LOC477072 Uncharacterized protein in Canis lupus

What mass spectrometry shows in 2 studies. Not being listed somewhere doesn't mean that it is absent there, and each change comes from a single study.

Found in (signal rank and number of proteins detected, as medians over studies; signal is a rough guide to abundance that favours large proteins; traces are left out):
* blood plasma: no. 3 of 220 (1 study)
* mammary gland stroma: no. 19 of 160 (1 study)

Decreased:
* laser-capture microdissected stroma of canine simple mammary carcinoma tissue; cancer-associated stroma vs matched normal stroma: 1.7-fold (n=14)